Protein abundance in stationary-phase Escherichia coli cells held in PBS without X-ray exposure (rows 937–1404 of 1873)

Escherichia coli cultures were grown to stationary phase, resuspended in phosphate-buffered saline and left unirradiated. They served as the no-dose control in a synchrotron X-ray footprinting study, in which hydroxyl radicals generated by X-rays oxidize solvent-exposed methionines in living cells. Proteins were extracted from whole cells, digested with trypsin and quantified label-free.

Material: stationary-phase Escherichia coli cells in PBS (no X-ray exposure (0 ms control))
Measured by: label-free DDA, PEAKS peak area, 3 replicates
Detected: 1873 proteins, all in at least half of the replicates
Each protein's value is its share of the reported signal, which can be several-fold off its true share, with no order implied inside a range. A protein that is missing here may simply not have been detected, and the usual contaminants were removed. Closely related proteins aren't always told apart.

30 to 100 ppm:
ade (Adenine deaminase) [C4ZXQ7]; adhP (Alcohol dehydrogenase, propanol-preferring) [P39451]; alaA (Glutamate-pyruvate aminotransferase AlaA) [P0A959]; alaC (Glutamate-pyruvate aminotransferase AlaC) [P77434]; allR (HTH-type transcriptional repressor AllR) [P0ACN6]; ansA (L-asparaginase 1) [P0A963]; apaH (Bis(5'-nucleosyl)-tetraphosphatase [symmetrical]) [P05637]; argE (Acetylornithine deacetylase) [C5A0C3]; aroA (3-phosphoshikimate 1-carboxyvinyltransferase) [B5YT42]; aroC (Chorismate synthase) [C4ZVM2]; aroD (3-dehydroquinate dehydratase) [Q0THD6]; aroE (Shikimate dehydrogenase (NADP(+))) [P15770]; aroF (Phospho-2-dehydro-3-deoxyheptonate aldolase, Tyr-sensitive) [P00888]; aroH (Phospho-2-dehydro-3-deoxyheptonate aldolase, Trp-sensitive) [P00887]; asmA (Protein AsmA) [P28249].
azoR (FMN-dependent NADH:quinone oxidoreductase) [Q1RC02]; baeR (Transcriptional regulatory protein BaeR) [P69228]; bcsB (Cyclic di-GMP-binding protein) [P37652]; borD (Prophage lipoprotein Bor homolog) [P77330]; btsT (Pyruvate/proton symporter BtsT) [P39396]; cca (Multifunctional CCA protein) [A8A4L0]; chaB (Putative cation transport regulator ChaB) [P0AE65]; clsA (Cardiolipin synthase A) [B7MU36]; coaA (Pantothenate kinase) [B7MIW5]; corA (Magnesium transport protein CorA) [P0ABI4]; creA (Protein CreA) [P0AE93]; csiE (Stationary phase-inducible protein CsiE) [P54901]; cueO (Multicopper oxidase CueO) [P36649]; cysM (Cysteine synthase B) [P16703]; dacB (D-alanyl-D-alanine carboxypeptidase DacB) [P24228].
dapE (Succinyl-diaminopimelate desuccinylase) [P0AED7]; ddlB (D-alanine--D-alanine ligase B) [P07862]; dhaL (PEP-dependent dihydroxyacetone kinase, ADP-binding subunit DhaL) [P76014]; dkgB (Methylglyoxal reductase DkgB) [P30863]; dmsB (Anaerobic dimethyl sulfoxide reductase chain B) [P18776]; dnaA (Chromosomal replication initiator protein DnaA) [Q8XBZ3]; dnaB (Replicative DNA helicase DnaB) [Q8FB22]; dsdA (D-serine dehydratase) [B6I6R7]; efeO (Iron uptake system component EfeO) [P0AB24]; epd (D-erythrose-4-phosphate dehydrogenase) [B1IT76]; eptC (Phosphoethanolamine transferase EptC) [P0CB39]; era (GTPase Era) [C4ZYI9]; exuR (Exu regulon transcriptional regulator) [P0ACL3]; fabY (Probable acyltransferase FabY) [P0ADQ3]; fadA (3-ketoacyl-CoA thiolase FadA) [P21151].
fadB (Fatty acid oxidation complex subunit alpha) [B1XAK8]; fadE (Acyl-coenzyme A dehydrogenase) [Q47146]; fadR (Fatty acid metabolism regulator protein) [B6I9P8]; fdoH (Formate dehydrogenase-O iron-sulfur subunit) [P0AAJ6]; fhuA (Ferrichrome outer membrane transporter/phage receptor) [P06971]; fkpB (FKBP-type 16 kDa peptidyl-prolyl cis-trans isomerase) [P0AEM0]; focA (Formate channel FocA) [P0AC25]; folA (Dihydrofolate reductase) [P0ABQ5]; folC (Dihydrofolate synthase/folylpolyglutamate synthase) [P08192]; folX (Dihydroneopterin triphosphate 2'-epimerase) [P0AC21]; fpr (Flavodoxin/ferredoxin--NADP reductase) [P28861]; frmB (S-formylglutathione hydrolase FrmB) [B1XEU8]; frmR (Transcriptional repressor FrmR) [Q1RFI6]; fruK (1-phosphofructokinase) [P0AEX1]; ftsE (Cell division ATP-binding protein FtsE) [P0A9R8].
ftsN (Cell division protein FtsN) [P29131]; ftsX (Cell division protein FtsX) [P0AC30]; fucI (L-fucose isomerase) [A8A3T7]; fucU (L-fucose mutarotase) [Q1R7N6]; glcG (Protein GlcG) [P0AEQ2]; glnE (Bifunctional glutamine synthetase adenylyltransferase/adenylyl-removing enzyme) [B7ND41]; glnG (DNA-binding transcriptional regulator NtrC) [P0AFB8]; glpR (Glycerol-3-phosphate regulon repressor) [P0ACL0]; gph (Phosphoglycolate phosphatase) [P32662]; gpmB (Probable phosphoglycerate mutase GpmB) [B5Z4S7]; gss (Bifunctional glutathionylspermidine synthetase/amidase) [P0AES0]; gutQ (Arabinose 5-phosphate isomerase GutQ) [P17115]; helD (DNA helicase IV) [P15038]; hemG (Protoporphyrinogen IX dehydrogenase [quinone]) [P0ACB5]; hemH (Ferrochelatase) [B7L7A0].
hemN (Oxygen-independent coproporphyrinogen III oxidase) [P32131]; hflD (High frequency lysogenization protein HflD) [B7NKC6]; hisA (1-(5-phosphoribosyl)-5-[(5-phosphoribosylamino)methylideneamino] imidazole-4-carboxamide isomerase) [C4ZSB3]; hisD (Histidinol dehydrogenase) [P06988]; hisF (Imidazole glycerol phosphate synthase subunit HisF) [B1LP16]; htpX (Protease HtpX) [B1J0Q9]; hyaE (Hydrogenase-1 operon protein HyaE) [P19931]; hybA (Hydrogenase-2 operon protein HybA) [P0AAJ9]; hypB (Hydrogenase maturation factor HypB) [P0AAN4]; ilvB (Acetolactate synthase isozyme 1 large subunit) [P08142]; ilvD (Dihydroxy-acid dehydratase) [P05791]; kdgT (2-keto-3-deoxygluconate permease) [B5YZ47]; kdsC (3-deoxy-D-manno-octulosonate 8-phosphate phosphatase KdsC) [P0ABZ5]; kdsD (Arabinose 5-phosphate isomerase KdsD) [P45395]; lhgD (L-2-hydroxyglutarate dehydrogenase) [P37339].
lnt (Apolipoprotein N-acyltransferase) [P23930]; lolD (Lipoprotein-releasing system ATP-binding protein LolD) [P75957]; lplA (Lipoate-protein ligase A) [P32099]; lptA (Lipopolysaccharide export system protein LptA) [P0ADV1]; lpxK (Tetraacyldisaccharide 4'-kinase) [C4ZQ41]; lpxM (Lipid A biosynthesis myristoyltransferase) [P24205]; lsrF (3-hydroxy-5-phosphonooxypentane-2,4-dione thiolase) [P76143]; lysC (Lysine-sensitive aspartokinase 3) [P08660]; maa (Maltose O-acetyltransferase) [P77791]; malF (Maltose/maltodextrin transport system permease protein MalF) [Q7A937]; malT (HTH-type transcriptional regulator MalT) [B7UKC3]; mdaB (NADPH:quinone oxidoreductase MdaB) [P0AEY6]; mdoD (Glucans biosynthesis protein D) [P40120]; menE (2-succinylbenzoate--CoA ligase) [P37353]; menI (1,4-dihydroxy-2-naphthoyl-CoA hydrolase) [P77781].
metL (Bifunctional aspartokinase/homoserine dehydrogenase 2) [P00562]; mgtA (Magnesium-transporting ATPase, P-type 1) [P0ABB8]; mlaB (Intermembrane phospholipid transport system binding protein MlaB) [P64602]; modE (Transcriptional regulator ModE) [P0A9G9]; mog (Molybdopterin adenylyltransferase) [P0AF03]; mppA (Periplasmic murein peptide-binding protein MppA) [P77348]; mrcA (Penicillin-binding protein 1A) [P02918]; mrr (Type IV methyl-directed restriction enzyme EcoKMrr) [P24202]; mscK (Mechanosensitive channel MscK) [P77338]; mukF (Chromosome partition protein MukF) [C4ZQ48]; murB (UDP-N-acetylenolpyruvoylglucosamine reductase) [P08373]; murD (UDP-N-acetylmuramoylalanine--D-glutamate ligase) [Q1RGA7]; murF (UDP-N-acetylmuramoyl-tripeptide--D-alanyl-D-alanine ligase) [P11880]; murG (UDP-N-acetylglucosamine--N-acetylmuramyl-(pentapeptide) pyrophosphoryl-undecaprenol N-acetylglucosamine transferase) [Q8X9Y8]; mutL (DNA mismatch repair protein MutL) [C5A1G1].
nadR (Trifunctional NAD biosynthesis/regulator protein NadR) [P27278]; nagZ (Beta-hexosaminidase) [C4ZS47]; nanE (Putative N-acetylmannosamine-6-phosphate 2-epimerase) [B1XHJ6]; narH (Respiratory nitrate reductase 1 beta chain) [P11349]; narP (Nitrate/nitrite response regulator protein NarP) [P31802]; nemA (N-ethylmaleimide reductase) [P77258]; nfi (Endonuclease V) [P68739]; nfrA (Bacteriophage adsorption protein A) [P31600]; nlpE (Lipoprotein NlpE) [P40710]; nnr (Bifunctional NAD(P)H-hydrate repair enzyme Nnr) [P31806]; nudC (NAD-capped RNA hydrolase NudC) [A7ZUL1]; nudE (ADP compounds hydrolase NudE) [P45799]; nuoH (NADH-quinone oxidoreductase subunit H) [B7MG46]; nuoK (NADH-quinone oxidoreductase subunit K) [Q0TFG7]; nuoL (NADH-quinone oxidoreductase subunit L) [P33607].
osmB (Osmotically-inducible lipoprotein B) [P0ADA8]; panB (3-methyl-2-oxobutanoate hydroxymethyltransferase) [C4ZRM7]; pdxH (Pyridoxine/pyridoxamine 5'-phosphate oxidase) [B7NB92]; perM (Putative permease PerM) [P0AFI9]; pgl (6-phosphogluconolactonase) [A7ZJE2]; pldA (Phospholipase A1) [P0A921]; plsC (1-acyl-sn-glycerol-3-phosphate acyltransferase) [P26647]; pncC (Nicotinamide-nucleotide amidohydrolase PncC) [P0A6G3]; ppnP (Pyrimidine/purine nucleoside phosphorylase) [B5Z2U3]; pqiB (Intermembrane transport protein PqiB) [P43671]; prfA (Peptide chain release factor 1) [C4ZTQ2]; ptrA (Protease 3) [P05458]; ptsN (Nitrogen regulatory protein) [P69829]; purN (Phosphoribosylglycinamide formyltransferase) [P08179]; pyrE (Orotate phosphoribosyltransferase) [P0A7E3].
queE (7-carboxy-7-deazaguanine synthase) [P64554]; radA (DNA repair protein RadA) [P24554]; rapZ (RNase adapter protein RapZ) [B6I1S8]; ravA (Regulatory ATPase RavA) [P31473]; relA (GTP pyrophosphokinase) [P0AG22]; rep (ATP-dependent DNA helicase Rep) [P09980]; rfbC (dTDP-4-dehydrorhamnose 3,5-epimerase) [P37745]; ribA (GTP cyclohydrolase-2) [B7L4B3]; rihC (Non-specific ribonucleoside hydrolase RihC) [C4ZPV6]; rimO (Ribosomal protein uS12 methylthiotransferase RimO) [B1X7X6]; rimP (Ribosome maturation factor RimP) [B7N0V5]; rlmB (23S rRNA (guanosine-2'-O-)-methyltransferase RlmB) [P63177]; rlmE (Ribosomal RNA large subunit methyltransferase E) [B1LFS9]; rlmI (Ribosomal RNA large subunit methyltransferase I) [P75876]; rlmJ (Ribosomal RNA large subunit methyltransferase J) [P37634].
rlmN (Dual-specificity RNA methyltransferase RlmN) [A7ZPW0]; rlpA (Endolytic peptidoglycan transglycosylase RlpA) [P10100]; rluC (Ribosomal large subunit pseudouridine synthase C) [Q8FIP7]; rluD (Ribosomal large subunit pseudouridine synthase D) [P33643]; rof (Protein rof) [P0AFW8]; rph (Ribonuclease PH) [P0CG18]; rpoE (ECF RNA polymerase sigma-E factor) [P0AGB6]; rpoN (RNA polymerase sigma-54 factor) [P24255]; rseB (Sigma-E factor regulatory protein RseB) [P0AFY0]; rseP (Regulator of sigma-E protease RseP) [P0AEH1]; rsfS (Ribosomal silencing factor RsfS) [P0AAT7]; rsgA (Small ribosomal subunit biogenesis GTPase RsgA) [B1XDR5]; rsmC (Ribosomal RNA small subunit methyltransferase C) [P39406]; rsmG (Ribosomal RNA small subunit methyltransferase G) [B7N2H9]; selA (L-seryl-tRNA(Sec) selenium transferase) [B7L708].
serB (Phosphoserine phosphatase) [P0AGB1]; slyA (Transcriptional regulator SlyA) [A7ZMA4]; smpB (SsrA-binding protein) [B7UH68]; solA (N-methyl-L-tryptophan oxidase) [B1X9H2]; speG (Spermidine N(1)-acetyltransferase) [P0A951]; sspB (Stringent starvation protein B) [P0AFZ3]; sufA (Iron-sulfur cluster assembly protein SufA) [P77667]; tam (Trans-aconitate 2-methyltransferase) [P76145]; tatB (Sec-independent protein translocase protein TatB) [Q1R473]; tehB (Tellurite methyltransferase) [P25397]; tesB (Acyl-CoA thioesterase 2) [P0AGG2]; tgt (Queuine tRNA-ribosyltransferase) [A7ZIF8]; thiI (tRNA sulfurtransferase) [C4ZTI0]; tmaR (Pole-localizer protein TmaR) [B1IZQ6]; tnaB (Low affinity tryptophan permease) [Q8XB33].
tnpX (Putative transposon gamma-delta 80.3 kDa protein) [Q00042]; tolQ (Tol-Pal system protein TolQ) [P0ABU9]; trmH (tRNA (guanosine(18)-2'-O)-methyltransferase) [P0AGJ3]; trpE (Anthranilate synthase component 1) [P00895]; trpR (Trp operon repressor) [A8A8C2]; truB (tRNA pseudouridine synthase B) [A7ZS63]; tsaB (tRNA threonylcarbamoyladenosine biosynthesis protein TsaB) [P76256]; tsaE (tRNA threonylcarbamoyladenosine biosynthesis protein TsaE) [P0AF68]; tus (DNA replication terminus site-binding protein) [P16525]; tyrA (T-protein) [P07023]; udk (Uridine kinase) [P0A8F5]; ugpB (sn-glycerol-3-phosphate-binding periplasmic protein UgpB) [P0AG80]; uup (ATP-binding protein Uup) [P43672]; uvrD (DNA helicase II) [P03018]; uxaA (Altronate dehydratase) [P42604].
uxaB (Altronate oxidoreductase) [P0A6L8]; waaF (Lipopolysaccharide heptosyltransferase 2) [P37692]; wecB (UDP-N-acetylglucosamine 2-epimerase) [P27828]; wecC (UDP-N-acetyl-D-mannosamine dehydrogenase) [P27829]; wecE (dTDP-4-amino-4,6-dideoxygalactose transaminase) [P27833]; wzzE (ECA polysaccharide chain length modulation protein) [P0AG00]; xseA (Exodeoxyribonuclease 7 large subunit) [B1IWF2]; xseB (Exodeoxyribonuclease 7 small subunit) [P0A8G9]; yacL (UPF0231 protein YacL) [B7N7Y9]; yadG (Uncharacterized ABC transporter ATP-binding protein YadG) [P36879]; yaeP (UPF0253 protein YaeP) [Q1RFZ9]; yafC (Uncharacterized HTH-type transcriptional regulator YafC) [P30864]; ybaL (Putative cation/proton antiporter YbaL) [P39830]; ybcJ (Putative RNA-binding protein YbcJ) [P0AAS7]; ybeY (Endoribonuclease YbeY) [A7ZXS8].
ybhG (UPF0194 membrane protein YbhG) [C4ZXW7]; ycaO (Ribosomal protein S12 methylthiotransferase accessory factor YcaO) [P75838]; ycbX (Uncharacterized protein YcbX) [P75863]; ycbZ (Putative Lon protease homolog) [P75867]; ycdX (Probable phosphatase YcdX) [A7ZYY7]; yceB (Uncharacterized lipoprotein YceB) [P0AB26]; yceD (Large ribosomal RNA subunit accumulation protein YceD) [P0AB28]; yceF (7-methyl-GTP pyrophosphatase) [P0A729]; ycgB (Uncharacterized protein YcgB) [P29013]; ycgM (Oxaloacetate tautomerase YcgM) [P76004]; yciE (Protein YciE) [P21363]; yciI (Protein YciI) [P0AB55]; yciK (Uncharacterized oxidoreductase YciK) [P31808]; yciT (Uncharacterized HTH-type transcriptional regulator YciT) [P76034]; ydcF (Protein YdcF) [P34209].
ydcJ (2-oxoadipate dioxygenase/decarboxylase) [P76097]; ydgJ (Uncharacterized oxidoreductase YdgJ) [P77376]; yeaH (UPF0229 protein YeaH) [P76235]; yebF (Protein YebF) [P33219]; yecA (Uncharacterized protein YecA) [P0AD05]; yecJ (Uncharacterized protein YecJ) [P0AD11]; yedF (Putative sulfur carrier protein YedF) [P0AA33]; yejA (Uncharacterized protein YejA) [P33913]; yejL (UPF0352 protein YejL) [B7MXK3]; yfcF (Glutathione S-transferase YfcF) [P77544]; yfcH (Epimerase family protein YfcH) [P77775]; yfdH (Prophage bactoprenol glucosyl transferase homolog) [P77293]; yffB (Protein YffB) [P24178]; yfiH (Purine nucleoside phosphorylase YfiH) [P33644]; yggS (Pyridoxal phosphate homeostasis protein) [P67081].
yghJ (Putative lipoprotein AcfD homolog) [P0CK95]; ygiB (UPF0441 protein YgiB) [B6I408]; ygiF (Inorganic triphosphatase) [P30871]; yhaJ (Probable HTH-type transcriptional regulator YhaJ) [P67660]; yhbS (Uncharacterized N-acetyltransferase YhbS) [P63418]; yheO (Uncharacterized protein YheO) [P64624]; yheS (Probable ATP-binding protein YheS) [P63389]; yhhA (Uncharacterized protein YhhA) [P0ADX7]; yhhW (Quercetin 2,3-dioxygenase) [P58116]; yhjD (Inner membrane protein YhjD) [P37642]; yibL (Uncharacterized protein YibL) [P0ADK9]; yicH (AsmA family protein YicH) [P31433]; yieP (Uncharacterized HTH-type transcriptional regulator YieP) [P31475]; yigL (Pyridoxal phosphate phosphatase YigL) [P27848]; yihI (Der GTPase-activating protein YihI) [B7NV06].
yiiM (Protein YiiM) [P32157]; yjaG (Uncharacterized protein YjaG) [P32680]; yjhU (Uncharacterized transcriptional regulator YjhU) [P39356]; yjiM (Putative dehydratase subunit YjiM) [P39384]; yjjI (Uncharacterized protein YjjI) [P37342]; yjjU (Uncharacterized protein YjjU) [P39407]; yjjX (Inosine/xanthosine triphosphatase) [P39411]; ymdB (O-acetyl-ADP-ribose deacetylase) [P0A8D7]; yncE (Uncharacterized protein YncE) [P76116]; ynfF (Probable dimethyl sulfoxide reductase chain YnfF) [P77783]; yodD (Uncharacterized protein YodD) [P64520]; yqcA (Uncharacterized protein YqcA) [P65368]; yqfB (N(4)-acetylcytidine amidohydrolase) [B1ITA2]; yqgE (UPF0301 protein YqgE) [B7LYX8]; yrdA (Protein YrdA) [P0A9W9].
zapD (Cell division protein ZapD) [Q8X988]; zipA (Cell division protein ZipA) [Q0TF54].

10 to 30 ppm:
alr (Alanine racemase, biosynthetic) [P0A6B4]; alsE (D-allulose-6-phosphate 3-epimerase) [P32719]; alsK (D-allose kinase) [P32718]; amiA (N-acetylmuramoyl-L-alanine amidase AmiA) [P36548]; araF (L-arabinose-binding periplasmic protein) [P02924]; argH (Argininosuccinate lyase) [P11447]; argR (Arginine repressor) [B6I1V5]; argT (Lysine/arginine/ornithine-binding periplasmic protein) [P09551]; aroB (3-dehydroquinate synthase) [P07639]; bioD2 (ATP-dependent dethiobiotin synthetase BioD 2) [P0A6F0]; cmoA (Carboxy-S-adenosyl-L-methionine synthase) [B6I1E8]; cpdB (2',3'-cyclic-nucleotide 2'-phosphodiesterase/3'-nucleotidase) [P08331]; cspD (Cold shock-like protein CspD) [P0A970]; cstA (Peptide transporter CstA) [P15078]; cydD (Glutathione/L-cysteine transport system ATP-binding/permease protein CydD) [P29018]; cysN (Sulfate adenylyltransferase subunit 1) [B1XCS7]; cysS (Cysteine--tRNA ligase) [P21888]; dapF (Diaminopimelate epimerase) [B7L969]; dctA (C4-dicarboxylate transport protein) [B7NEH6]; dedD (Cell division protein DedD) [P09549]; degS (Serine endoprotease DegS) [P0AEE3]; dgcQ (Probable diguanylate cyclase DgcQ) [Q1RAI4]; diaA (DnaA initiator-associating protein DiaA) [B5YS39].
djlA (Co-chaperone protein DjlA) [P31680]; dnaX (DNA polymerase III subunit tau) [P06710]; dps (DNA protection during starvation protein) [Q0TJN6]; dsbD (Thiol:disulfide interchange protein DsbD) [Q1R3C4]; dusA (tRNA-dihydrouridine(20/20a) synthase) [P32695]; dxr (1-deoxy-D-xylulose 5-phosphate reductoisomerase) [P45568]; elaA (Protein ElaA) [P0AEH3]; emrA (Multidrug export protein EmrA) [P27303]; envZ (Sensor histidine kinase EnvZ) [P0AEJ4]; exuT (Hexuronate transporter) [P0AA78]; fabR (HTH-type transcriptional repressor FabR) [P0ACU5]; fadD (Long-chain-fatty-acid--CoA ligase) [P69451]; fadH (2,4-dienoyl-CoA reductase [(2E)-enoyl-CoA-producing]) [P42593]; fdnG (Formate dehydrogenase, nitrate-inducible, major subunit) [P24183]; fdnH (Formate dehydrogenase, nitrate-inducible, iron-sulfur subunit) [P0AAJ3]; folP (Dihydropteroate synthase) [P0AC13]; fumA (Fumarate hydratase class I, aerobic) [P0AC33]; galT (Galactose-1-phosphate uridylyltransferase) [P09148]; garD (Galactarate dehydratase (L-threo-forming)) [P39829]; ggt (Glutathione hydrolase proenzyme) [P18956]; glnD (Bifunctional uridylyltransferase/uridylyl-removing enzyme) [P27249]; gppA (Guanosine-5'-triphosphate,3'-diphosphate pyrophosphatase) [B6I4B5]; gsk (Guanosine-inosine kinase) [P0AEW6].
hcxB (Hydroxycarboxylate dehydrogenase B) [P30178]; hisI (Histidine biosynthesis bifunctional protein HisIE) [P06989]; hisJ (Histidine-binding periplasmic protein) [P0AEU2]; hsdS (Type I restriction enzyme EcoKI specificity subunit) [P05719]; hxpA (Hexitol phosphatase A) [P77625]; hxpB (Hexitol phosphatase B) [P77247]; ibpA (Small heat shock protein IbpA) [B7MGA8]; iclR (Transcriptional repressor IclR) [P16528]; ilvE (Branched-chain-amino-acid aminotransferase) [P0AB82]; iscR (HTH-type transcriptional regulator IscR) [B7UGX7]; ispA (Farnesyl diphosphate synthase) [P22939]; ispE (4-diphosphocytidyl-2-C-methyl-D-erythritol kinase) [B1XAP9]; kch (Voltage-gated potassium channel Kch) [P31069]; kgtP (Alpha-ketoglutarate permease) [P0AEX3]; lacA (Galactoside O-acetyltransferase) [P07464]; lapA (Lipopolysaccharide assembly protein A) [P0ACV4]; ldcC (Constitutive lysine decarboxylase) [P52095]; letB (Lipophilic envelope-spanning tunnel protein B) [P76272]; leuC (3-isopropylmalate dehydratase large subunit) [P0A6A7]; lolA (Outer-membrane lipoprotein carrier protein) [B5YT26]; lolC (Lipoprotein-releasing system transmembrane protein LolC) [P0ADC3]; lpxB (Lipid-A-disaccharide synthase) [B1XD51]; metN (Methionine import ATP-binding protein MetN) [P30750].
mioC (Protein MioC) [P03817]; mltA (Membrane-bound lytic murein transglycosylase A) [P0A936]; mnmG (tRNA uridine 5-carboxymethylaminomethyl modification enzyme MnmG) [P0A6U4]; moaC (Cyclic pyranopterin monophosphate synthase) [P0A738]; mrdA (Peptidoglycan D,D-transpeptidase MrdA) [P0AD67]; mreC (Cell shape-determining protein MreC) [P16926]; mscM (Miniconductance mechanosensitive channel MscM) [P39285]; mtfA (Mlc titration factor A) [C4ZQP5]; mukE (Chromosome partition protein MukE) [P22524]; murJ (Probable lipid II flippase MurJ) [P0AF17]; nanK (N-acetylmannosamine kinase) [B5YSU9]; nanQ (N-acetylneuraminate anomerase NanQ) [P45424]; nanR (HTH-type transcriptional repressor NanR) [P0A8W0]; nanY (2,7-anhydro-N-acetylneuraminate hydratase) [P39353]; narK (Nitrate/nitrite antiporter NarK) [P10903]; narY (Respiratory nitrate reductase 2 beta chain) [P19318]; narZ (Respiratory nitrate reductase 2 alpha chain) [P19319]; nhaB (Na(+)/H(+) antiporter NhaB) [P0AFA7]; nhaR (Transcriptional activator protein NhaR) [P0A9G2]; nikA (Nickel-binding periplasmic protein) [P33590]; nlpA (Lipoprotein 28) [P04846]; nsrR (HTH-type transcriptional repressor NsrR) [B7MLI3]; nudF (ADP-ribose pyrophosphatase) [P83843].
nudJ (Phosphatase NudJ) [Q0TIT9]; nuoC (NADH-quinone oxidoreductase subunit C/D) [P33599]; nuoM (NADH-quinone oxidoreductase subunit M) [P0AFE8]; pdxA (4-hydroxythreonine-4-phosphate dehydrogenase) [C4ZPX8]; pgsA (CDP-diacylglycerol--glycerol-3-phosphate 3-phosphatidyltransferase) [A1AC64]; phoU (Phosphate-specific transport system accessory protein PhoU) [P0A9K7]; ppiC (Peptidyl-prolyl cis-trans isomerase C) [P0A9L5]; pqiC (Intermembrane transport lipoprotein PqiC) [P0AB10]; pspB (Phage shock protein B) [P0AFN0]; pspE (Thiosulfate sulfurtransferase PspE) [P23857]; pth (Peptidyl-tRNA hydrolase) [B7NUX0]; ptrB (Protease 2) [P24555]; pyrC (Dihydroorotase) [B1X9H5]; queA (S-adenosylmethionine:tRNA ribosyltransferase-isomerase) [B7M3P4]; rcnB (Nickel/cobalt homeostasis protein RcnB) [P64535]; rimJ ([Ribosomal protein uS5]-alanine N-acetyltransferase) [P0A948]; rimK (Ribosomal protein bS6--L-glutamate ligase) [B7LD45]; rlmF (Ribosomal RNA large subunit methyltransferase F) [P75782]; rlmM (Ribosomal RNA large subunit methyltransferase M) [Q8FEE5]; rmuC (DNA recombination protein RmuC) [P0AG71]; rna (Ribonuclease I) [P21338]; rpiA (Ribose-5-phosphate isomerase A) [B7MM99]; rpiB (Ribose-5-phosphate isomerase B) [P37351].
rsmI (Ribosomal RNA small subunit methyltransferase I) [P67088]; rstA (Transcriptional regulatory protein RstA) [P52108]; sapA (Probable ABC transporter periplasmic-binding protein SapA) [Q47622]; smrA (Probable DNA endonuclease SmrA) [P76053]; sppA (Protease 4) [P08395]; spy (Periplasmic chaperone Spy) [Q8XDZ4]; srlD (Sorbitol-6-phosphate 2-dehydrogenase) [P05707]; tamA (Translocation and assembly module subunit TamA) [P0ADE4]; tcyP (L-cystine transporter TcyP) [P77529]; thiL (Thiamine-monophosphate kinase) [P0AGG1]; thrB (Homoserine kinase) [B1XBC8]; tmk (Thymidylate kinase) [B6I9H5]; treB (PTS system trehalose-specific EIIBC component) [P36672]; trmA (tRNA/tmRNA (uracil-C(5))-methyltransferase) [B7M721]; trmD (tRNA (guanine-N(1)-)-methyltransferase) [B7MYA0]; trpC (Tryptophan biosynthesis protein TrpCF) [P00909]; trpGD (Bifunctional protein TrpGD) [P00904]; tsaD (tRNA N6-adenosine threonylcarbamoyltransferase) [B7NJS7]; ubiB (Probable protein kinase UbiB) [B6I4H7]; ubiI (2-octaprenylphenol hydroxylase) [P25535]; ung (Uracil-DNA glycosylase) [Q8FF08]; waaU (Putative lipopolysaccharide heptosyltransferase 4) [P27242]; yaaA (UPF0246 protein YaaA) [B1XBD1].
yaiL (Uncharacterized protein YaiL) [P51024]; yajD (Putative HNH nuclease YajD) [P0AAQ4]; ybaK (Cys-tRNA(Pro)/Cys-tRNA(Cys) deacylase YbaK) [P0AAR3]; ybbO (Uncharacterized oxidoreductase YbbO) [P0AFP5]; ybdG (Mechanosensing system component YbdG) [P0AAT4]; ybdR (Uncharacterized zinc-type alcohol dehydrogenase-like protein YbdR) [P77316]; ybfF (Esterase YbfF) [P75736]; ybgA (Uncharacterized protein YbgA) [P24252]; ycbB (Probable L,D-transpeptidase YcbB) [P22525]; ycbJ (Uncharacterized protein YcbJ) [P0AB03]; yccF (Inner membrane protein YccF) [P0AB12]; ycgL (Protein YcgL) [A1AAA3]; ycjF (UPF0283 membrane protein YcjF) [A7ZZR4]; ycjG (L-Ala-D/L-Glu epimerase) [P51981]; ydcY (Uncharacterized protein YdcY) [P64455]; ydhS (Uncharacterized protein YdhS) [P77148]; ydiH (Uncharacterized protein YdiH) [P64476]; ydjY (Uncharacterized protein YdjY) [P76220]; yebE (Inner membrane protein YebE) [P33218]; yedI (Inner membrane protein YedI) [P46125]; yegD (Uncharacterized chaperone protein YegD) [P36928]; yejM (Inner membrane protein YejM) [P0AD28]; yfcG (Disulfide-bond oxidoreductase YfcG) [P77526].
yfdI (Uncharacterized protein YfdI) [P76507]; yggN (Uncharacterized protein YggN) [P0ADS9]; yhbW (Luciferase-like monooxygenase) [P0ADV5]; yhhM (Uncharacterized protein YhhM) [P37615]; yiaD (Probable lipoprotein YiaD) [P37665]; yibF (Uncharacterized GST-like protein YibF) [P0ACA2]; yidB (Uncharacterized protein YidB) [P09996]; yidR (Uncharacterized protein YidR) [P31455]; yigB (5-amino-6-(5-phospho-D-ribitylamino)uracil phosphatase YigB) [P0ADP0]; yjbQ (UPF0047 protein YjbQ) [P0AF49]; yjjV (Uncharacterized metal-dependent hydrolase YjjV) [P39408]; ynfB (UPF0482 protein YnfB) [Q8X7A0]; ypeA (Acetyltransferase YpeA) [P76539]; ypfH (Esterase YpfH) [P76561]; yqjK (Uncharacterized protein YqjK) [Q47710]; yraR (Putative NAD(P)-binding protein YraR) [P45469]; ytfP (Gamma-glutamylcyclotransferase family protein YtfP) [P0AE49]; zapE (Cell division protein ZapE) [P64613]; zntB (Zinc transport protein ZntB) [B1XCH1]; zur (Zinc uptake regulation protein) [P0AC51].